**Liver carboxylesterase B-1 (Q63010) in Rattus norvegicus**

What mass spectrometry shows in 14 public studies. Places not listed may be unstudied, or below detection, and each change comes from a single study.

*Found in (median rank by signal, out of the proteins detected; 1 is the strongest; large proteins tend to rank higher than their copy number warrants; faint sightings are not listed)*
kidney  no. 590 of 5100 (4 studies, 210 to 1000)
kidney tubules  no. 730 of 5900 (1 study)
primary hepatocytes  no. 460 of 2200 (1 study)
liver  no. 640 of 3300 (11 studies, middle half 380 to 790)
glomerulus  no. 1000 of 6200 (1 study)

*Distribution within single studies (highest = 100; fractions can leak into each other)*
liver 100, kidney 58

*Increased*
liver of adult male Sprague-Dawley rats fed a standard diet; high-dose disulfiram vs control diet: 1.7× (n=8)

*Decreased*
liver of rats; ZSF1 obese HFpEF vs WKY control: 2.4× (n=5)

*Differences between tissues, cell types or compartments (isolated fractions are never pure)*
Rattus norvegicus; kidney vs lung: quantified only in kidney (n=8, technical repeats)
Rattus norvegicus; tubules vs glomeruli, after ex vivo perifusion: 2.1× higher (n=3)
Rattus norvegicus; liver vs brain: quantified only in liver (n=8, technical repeats)
Rattus norvegicus; testis vs liver, both fresh frozen: quantified only in liver frozen (n=4)